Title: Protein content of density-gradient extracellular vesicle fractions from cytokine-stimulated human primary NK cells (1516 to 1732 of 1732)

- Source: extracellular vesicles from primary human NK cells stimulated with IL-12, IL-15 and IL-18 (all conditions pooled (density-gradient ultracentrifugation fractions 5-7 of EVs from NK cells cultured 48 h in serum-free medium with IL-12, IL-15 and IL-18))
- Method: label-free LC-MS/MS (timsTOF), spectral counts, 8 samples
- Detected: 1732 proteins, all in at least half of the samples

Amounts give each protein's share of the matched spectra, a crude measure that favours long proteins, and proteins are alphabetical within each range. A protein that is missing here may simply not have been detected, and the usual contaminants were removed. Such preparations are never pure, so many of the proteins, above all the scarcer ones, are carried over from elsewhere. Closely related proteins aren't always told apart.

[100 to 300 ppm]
- ACAA1 (3-ketoacyl-CoA thiolase, peroxisomal)	known location: peroxisome
- CISD2 (CDGSH iron-sulfur domain-containing protein 2)	known location: endoplasmic reticulum and mitochondrion
- DDX60 (Probable ATP-dependent RNA helicase DDX60)	known location: cytoplasm
- EDC3 (Enhancer of mRNA-decapping protein 3)	known location: cytoplasm and p-body
- F11R (Junctional adhesion molecule A)	known location: cell junction and tight junction
- FKBP8 (Peptidyl-prolyl cis-trans isomerase FKBP8)	known location: mitochondrion
- HECTD3 (E3 ubiquitin-protein ligase HECTD3)	known location: cytoplasm and perinuclear region
- HNRNPH2 (Heterogeneous nuclear ribonucleoprotein H2)	known location: nucleus and nucleoplasm
- ICAM2 (Intercellular adhesion molecule 2)	known location: membrane and cell projection
- PSAT1 (Phosphoserine aminotransferase)
- PSTPIP2 (Proline-serine-threonine phosphatase-interacting protein 2)	known location: cytoplasm and membrane
- RAB43 (Ras-related protein Rab-43)	known location: cytoplasmic vesicle and phagosome
- RANBP9 (Ran-binding protein 9)	known location: cytoplasm and nucleus
- RGS1 (Regulator of G-protein signaling 1)	known location: cell membrane and cytoplasm
- SLC25A3 (Solute carrier family 25 member 3)	known location: mitochondrion
- SLIRP (SRA stem-loop-interacting RNA-binding protein, mitochondrial)	known location: mitochondrion and nucleus
- SMARCE1 (SWI/SNF-related matrix-associated actin-dependent regulator of chromatin subfamily E member 1)	known location: nucleus
- TNFRSF18 (Tumor necrosis factor receptor superfamily member 18)	known location: cell membrane and secreted
- TRIP12 (E3 ubiquitin-protein ligase TRIP12)	known location: nucleus and nucleoplasm

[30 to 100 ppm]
- AACS (Acetoacetyl-CoA synthetase)	known location: cytoplasm and cytosol
- ABCF2 (ATP-binding cassette sub-family F member 2)
- ABI1 (Abl interactor 1)	known location: cytoplasm and nucleus
- ABRACL (Costars family protein ABRACL)
- ACIN1 (Apoptotic chromatin condensation inducer in the nucleus)	known location: nucleus and nucleoplasm
- ACO1 (Cytoplasmic aconitate hydratase)	known location: cytoplasm and cytosol
- ACO2 (Aconitate hydratase, mitochondrial)	known location: mitochondrion
- AGAP2 (Arf-GAP with GTPase, ANK repeat and PH domain-containing protein 2)	known location: cytoplasm and nucleus
- AGL (Glycogen debranching enzyme)	known location: cytoplasm
- ANP32B (Acidic leucine-rich nuclear phosphoprotein 32 family member B)	known location: nucleus and cytoplasm
- AP1G2 (AP-1 complex subunit gamma-like 2)	known location: Golgi and cytoplasmic vesicle membrane
- AP2S1 (AP-2 complex subunit sigma)	known location: cell membrane and membrane
- APAF1 (Apoptotic protease-activating factor 1)	known location: cytoplasm
- APBB1IP (Amyloid beta A4 precursor protein-binding family B member 1-interacting protein)	known location: cell membrane and cell projection
- ARHGAP15 (Rho GTPase-activating protein 15)	known location: cytoplasm and membrane
- ARHGAP30 (Rho GTPase-activating protein 30)	known location: cytoplasmic vesicle
- ARL8B (ADP-ribosylation factor-like protein 8B)	known location: late endosome membrane and lysosome
- ASCC3 (Activating signal cointegrator 1 complex subunit 3)	known location: nucleus and cytoplasm
- ATG4B (Cysteine protease ATG4B)	known location: cytoplasm and cytosol
- ATP5F1C (ATP synthase F(1) complex subunit gamma, mitochondrial)	known location: mitochondrion
- ATP5MF (ATP synthase F(0) complex subunit f, mitochondrial)	known location: mitochondrion
- BLOC1S2 (Biogenesis of lysosome-related organelles complex 1 subunit 2)	known location: cytoplasm and cytoskeleton
- BLVRB (Flavin reductase (NADPH))	known location: cytoplasm
- BPGM (Bisphosphoglycerate mutase)
- BRAT1 (Integrator complex assembly factor BRAT1)	known location: nucleus and cytoplasm
- BRK1 (Protein BRICK1)	known location: cytoplasm and cytoskeleton
- BROX (BRO1 domain-containing protein BROX)	known location: nucleus
- BYSL (Bystin)	known location: cytoplasm and nucleus
- BZW2 (eIF5-mimic protein 1)	known location: cytoplasm
- CAPRIN1 (Caprin-1)	known location: cytoplasm and cytoplasmic ribonucleoprotein granule
- CARHSP1 (Calcium-regulated heat-stable protein 1)	known location: cytoplasm and p-body
- CAT (Catalase)	known location: peroxisome
- CBR3 (Carbonyl reductase [NADPH] 3)	known location: cytoplasm
- CC2D1B (Coiled-coil and C2 domain-containing protein 1B)	known location: nucleus
- CCAR1 (Cell division cycle and apoptosis regulator protein 1)	known location: cytoplasm and perinuclear region
- CCDC22 (Coiled-coil domain-containing protein 22)	known location: endosome and cytoplasm
- CCNB1 (G2/mitotic-specific cyclin-B1)	known location: cytoplasm and nucleus
- CCNL1 (Cyclin-L1)	known location: nucleus and nucleoplasm
- CD101 (Immunoglobulin superfamily member 2)	known location: membrane
- CD2AP (CD2-associated protein)	known location: cytoplasm and cytoskeleton
- CD84 (SLAM family member 5)	known location: cell membrane
- CDK5 (Cyclin-dependent kinase 5)	known location: cytoplasm and nucleus
- CDK9 (Cyclin-dependent kinase 9)	known location: nucleus and cytoplasm
- CETN2 (Centrin-2)	known location: cytoplasm and cytoskeleton
- CETP (Cholesteryl ester transfer protein)	known location: secreted
- CIT (Citron Rho-interacting kinase)	known location: cytoplasm
- CLEC2B (C-type lectin domain family 2 member B)	known location: cell membrane and Golgi
- COG1 (Conserved oligomeric Golgi complex subunit 1)	known location: Golgi
- COL6A1 (Collagen alpha-1(VI) chain)	known location: secreted and extracellular space
- COPZ1 (Coatomer subunit zeta-1)	known location: cytoplasm and Golgi
- COX5B (Cytochrome c oxidase subunit 5B, mitochondrial)	known location: mitochondrion
- CPOX (Oxygen-dependent coproporphyrinogen-III oxidase, mitochondrial)	known location: mitochondrion
- CUL3 (Cullin-3)	known location: nucleus and Golgi
- CUL4A (Cullin-4A)
- CYTH1 (Cytohesin-1)	known location: cell membrane and cytoplasm
- DCTN2 (Dynactin subunit 2)	known location: cytoplasm and cytoskeleton
- DDX24 (ATP-dependent RNA helicase DDX24)	known location: cytoplasm and nucleus
- DDX27 (Probable ATP-dependent RNA helicase DDX27)	known location: nucleus and nucleolus
- DNAJB1 (DnaJ homolog subfamily B member 1)	known location: cytoplasm and nucleus
- DNAJC13 (DnaJ homolog subfamily C member 13)	known location: early endosome and early endosome membrane
- DNAJC5 (DnaJ homolog subfamily C member 5)	known location: cytoplasm and cytosol
- ECE1 (Endothelin-converting enzyme 1)	known location: cell membrane
- ECH1 (Delta(3,5)-Delta(2,4)-dienoyl-CoA isomerase, mitochondrial)	known location: mitochondrion and peroxisome
- EEFSEC (Selenocysteine-specific elongation factor)	known location: cytoplasm and nucleus
- ELAC2 (Zinc phosphodiesterase ELAC protein 2)	known location: mitochondrion and nucleus
- ELOB (Elongin-B)	known location: nucleus
- ELP3 (Elongator complex protein 3)	known location: cytoplasm and nucleus
- ERI1 (3'-5' exoribonuclease 1)	known location: cytoplasm and nucleus
- EXOSC5 (Exosome complex component RRP46)	known location: nucleus and nucleolus
- FBXO7 (F-box only protein 7)	known location: cytoplasm and nucleus
- FGR (Tyrosine-protein kinase Fgr)	known location: cell membrane and cell projection
- FIBP (Acidic fibroblast growth factor intracellular-binding protein)	known location: nucleus and endomembrane system
- FKBP5 (Peptidyl-prolyl cis-trans isomerase FKBP5)	known location: cytoplasm and nucleus
- FUBP3 (Far upstream element-binding protein 3)	known location: nucleus
- GATAD2B (Transcriptional repressor p66-beta)	known location: nucleus and chromosome
- GET4 (Golgi to ER traffic protein 4 homolog)	known location: cytoplasm and cytosol
- GIMAP8 (GTPase IMAP family member 8)	known location: endoplasmic reticulum and Golgi
- GLMN (Glomulin)
- GLS (Glutaminase kidney isoform, mitochondrial)	known location: mitochondrion and cytoplasm
- GNE (Bifunctional UDP-N-acetylglucosamine 2-epimerase/N-acetylmannosamine kinase)	known location: cytoplasm and cytosol
- GPI (Glucose-6-phosphate isomerase)	known location: cytoplasm and secreted
- GRAP2 (GRB2-related adapter protein 2)	known location: nucleus and cytoplasm
- GSK3B (Glycogen synthase kinase-3 beta)	known location: cytoplasm and nucleus
- GTF3C5 (General transcription factor 3C polypeptide 5)	known location: nucleus
- GTPBP4 (GTP-binding protein 4)	known location: nucleus and nucleolus
- GUSB (Beta-glucuronidase)	known location: lysosome
- HEATR1 (HEAT repeat-containing protein 1)	known location: nucleus and nucleolus
- HERC4 (Probable E3 ubiquitin-protein ligase HERC4)	known location: cytoplasm and cytosol
- HINT2 (Adenosine 5'-monophosphoramidase HINT2)	known location: mitochondrion
- HMGCS1 (Hydroxymethylglutaryl-CoA synthase, cytoplasmic)	known location: cytoplasm
- HPRT1 (Hypoxanthine-guanine phosphoribosyltransferase)	known location: cytoplasm
- HSPE1 (10 kDa heat shock protein, mitochondrial)	known location: mitochondrion
- IRF9 (Interferon regulatory factor 9)	known location: cytoplasm and nucleus
- ITGA2 (Integrin alpha-2)	known location: membrane
- KIF11 (Kinesin-like protein KIF11)	known location: cytoplasm and cytoskeleton
- KLRD1 (Natural killer cells antigen CD94)	known location: cell membrane
- LAMTOR1 (Ragulator complex protein LAMTOR1)	known location: lysosome and late endosome membrane
- LRCH3 (DISP complex protein LRCH3)	known location: cytoplasm
- LRRC40 (Leucine-rich repeat-containing protein 40)
- LTB (Lymphotoxin-beta)	known location: membrane
- LUC7L2 (Putative RNA-binding protein Luc7-like 2)	known location: nucleus and nucleoplasm
- MANBA (Beta-mannosidase)	known location: lysosome
- MANF (Mesencephalic astrocyte-derived neurotrophic factor)	known location: secreted and endoplasmic reticulum
- MAP2K1 (Dual specificity mitogen-activated protein kinase kinase 1)	known location: cytoplasm and cytoskeleton
- MAPRE2 (Microtubule-associated protein RP/EB family member 2)	known location: cytoplasm and cytoskeleton
- MBD2 (Methyl-CpG-binding domain protein 2)	known location: nucleus and chromosome
- MOB1B (MOB kinase activator 1B)	known location: cytoplasm and nucleus
- MTM1 (Myotubularin)	known location: cytoplasm and cell membrane
- NAT1 (Arylamine N-acetyltransferase 1)	known location: cytoplasm
- NCDN (Neurochondrin)	known location: cytoplasm and cytosol
- NFATC2 (Nuclear factor of activated T-cells, cytoplasmic 2)	known location: cytoplasm and nucleus
- NOB1 (RNA-binding protein NOB1)	known location: nucleus
- NSDHL (Sterol-4-alpha-carboxylate 3-dehydrogenase, decarboxylating)	known location: endoplasmic reticulum and lipid droplet
- NUP43 (Nucleoporin Nup43)	known location: chromosome and centromere
- NUP54 (Nucleoporin p54)	known location: nucleus and nuclear pore complex
- OSGEP (tRNA N6-adenosine threonylcarbamoyltransferase)	known location: cytoplasm and nucleus
- OTULIN (Ubiquitin thioesterase otulin)	known location: cytoplasm
- PATL1 (Protein PAT1 homolog 1)	known location: cytoplasm and p-body
- PCID2 (PCI domain-containing protein 2)	known location: cytoplasm and nucleus
- PCYT2 (Ethanolamine-phosphate cytidylyltransferase)
- PDLIM2 (PDZ and LIM domain protein 2)	known location: cytoplasm and nucleus
- PDXDC2P (Putative pyridoxal-dependent decarboxylase domain-containing protein 2)
- PFDN5 (Prefoldin subunit 5)	known location: nucleus and cytoplasm
- PGAM5 (Serine/threonine-protein phosphatase PGAM5, mitochondrial)	known location: mitochondrion
- PHF5A (PHD finger-like domain-containing protein 5A)	known location: nucleus
- PIK3R4 (Phosphoinositide 3-kinase regulatory subunit 4)	known location: late endosome and cytoplasmic vesicle
- PLAUR (Urokinase plasminogen activator surface receptor)	known location: cell membrane and cell projection
- PML (Protein PML)	known location: nucleus and nucleoplasm
- POLD1 (DNA polymerase delta catalytic subunit)	known location: nucleus
- PPA1 (Inorganic pyrophosphatase)	known location: cytoplasm
- PPIB (Peptidyl-prolyl cis-trans isomerase B)	known location: virion and endoplasmic reticulum
- PPP2R5E (Serine/threonine-protein phosphatase 2A 56 kDa regulatory subunit epsilon isoform)	known location: cytoplasm
- PPP4C (Serine/threonine-protein phosphatase 4 catalytic subunit)	known location: cytoplasm and nucleus
- PRKAG1 (5'-AMP-activated protein kinase subunit gamma-1)
- PUM2 (Pumilio homolog 2)	known location: cytoplasm and cytoplasmic granule
- PUM3 (Pumilio homolog 3)	known location: nucleus and nucleolus
- PURB (Transcriptional regulator protein Pur-beta)	known location: nucleus
- RAB5B (Ras-related protein Rab-5B)	known location: cell membrane and early endosome membrane
- RAE1 (mRNA export factor RAE1)	known location: cytoplasm and nucleus
- RASA1 (Ras GTPase-activating protein 1)	known location: cytoplasm
- RBM14 (RNA-binding protein 14)	known location: nucleus and nucleolus
- RBPJ (Recombining binding protein suppressor of hairless)	known location: nucleus and cytoplasm
- RCN2 (Reticulocalbin-2)	known location: endoplasmic reticulum
- RDX (Radixin)	known location: cell membrane and cytoplasm
- REEP5 (Receptor expression-enhancing protein 5)	known location: endoplasmic reticulum and sarcoplasmic reticulum membrane
- RETREG3 (Reticulophagy regulator 3)	known location: endoplasmic reticulum
- RFC2 (Replication factor C subunit 2)	known location: nucleus
- RFC5 (Replication factor C subunit 5)	known location: nucleus
- RIGI (Antiviral innate immune response receptor RIG-I)	known location: cytoplasm and cell projection
- RPL26 (Large ribosomal subunit protein uL24)	known location: cytoplasm
- RPL31 (Large ribosomal subunit protein eL31)	known location: cytoplasm
- RPL35 (Large ribosomal subunit protein uL29)	known location: cytoplasm
- RPL7L1 (Ribosomal protein uL30-like)
- RPS28 (Small ribosomal subunit protein eS28)	known location: cytoplasm and cytosol
- SAMD9L (Sterile alpha motif domain-containing protein 9-like)	known location: early endosome and mitochondrion
- SCAMP1 (Secretory carrier-associated membrane protein 1)	known location: Golgi and recycling endosome membrane
- SEC16A (Protein transport protein Sec16A)	known location: endoplasmic reticulum and Golgi
- SERINC1 (Serine incorporator 1)	known location: endoplasmic reticulum
- SH2D2A (SH2 domain-containing protein 2A)	known location: cytoplasm
- SLC25A6 (ADP/ATP translocase 3)	known location: mitochondrion and membrane
- SMAP2 (Stromal membrane-associated protein 2)	known location: cytoplasm
- SMARCB1 (SWI/SNF-related matrix-associated actin-dependent regulator of chromatin subfamily B member 1)	known location: nucleus
- SNX6 (Sorting nexin-6)	known location: early endosome and early endosome membrane
- SOD1 (Superoxide dismutase [Cu-Zn])	known location: cytoplasm and nucleus
- SPPL2A (Signal peptide peptidase-like 2A)	known location: late endosome membrane and lysosome
- SRRM1 (Serine/arginine repetitive matrix protein 1)	known location: nucleus
- SRSF5 (Serine/arginine-rich splicing factor 5)	known location: nucleus
- STIM1 (Stromal interaction molecule 1)	known location: cell membrane and endoplasmic reticulum
- STK24 (Serine/threonine-protein kinase 24)	known location: cytoplasm and nucleus
- STUB1 (E3 ubiquitin-protein ligase CHIP)	known location: cytoplasm and nucleus
- SYK (Tyrosine-protein kinase SYK)	known location: cell membrane and cytoplasm
- SYMPK (Symplekin)	known location: cytoplasm and cytoskeleton
- TEP1 (Telomerase protein component 1)	known location: nucleus and chromosome
- THOC5 (THO complex subunit 5)	known location: nucleus and cytoplasm
- TK1 (Thymidine kinase, cytosolic)	known location: cytoplasm
- TM9SF2 (Transmembrane 9 superfamily member 2)	known location: endosome membrane and Golgi
- TMEM165 (Putative divalent cation/proton antiporter TMEM165)	known location: Golgi
- TMPO (Lamina-associated polypeptide 2, isoform alpha)	known location: nucleus and chromosome
- TMSB10 (Thymosin beta-10)	known location: cytoplasm and cytoskeleton
- TOMM20 (Mitochondrial import receptor subunit TOM20 homolog)	known location: mitochondrion
- TOMM22 (Mitochondrial import receptor subunit TOM22 homolog)	known location: mitochondrion
- TRA2B (Transformer-2 protein homolog beta)	known location: nucleus
- TRAPPC10 (Trafficking protein particle complex subunit 10)	known location: Golgi
- TREH (Trehalase)	known location: cell membrane
- TSR1 (Pre-rRNA-processing protein TSR1 homolog)	known location: nucleus and nucleolus
- TTC27 (Tetratricopeptide repeat protein 27)
- TTI1 (TELO2-interacting protein 1 homolog)	known location: cytoplasm
- TUBB3 (Tubulin beta-3 chain)	known location: cytoplasm and cytoskeleton
- UBA3 (NEDD8-activating enzyme E1 catalytic subunit)
- UBA5 (Ubiquitin-like modifier-activating enzyme 5)	known location: cytoplasm and nucleus
- UHRF1 (E3 ubiquitin-protein ligase UHRF1)	known location: nucleus
- UNC119 (Protein unc-119 homolog A)	known location: cytoplasm and cytoskeleton
- UQCRH (Cytochrome b-c1 complex subunit 6, mitochondrial)	known location: mitochondrion
- UTP15 (U3 small nucleolar RNA-associated protein 15 homolog)	known location: nucleus and nucleolus
- VPS25 (Vacuolar protein-sorting-associated protein 25)	known location: cytoplasm and endosome membrane
- WASHC5 (WASH complex subunit 5)	known location: cytoplasm and cytosol
- XCL1 (Lymphotactin)	known location: secreted
- XRCC1 (DNA repair protein XRCC1)	known location: nucleus and chromosome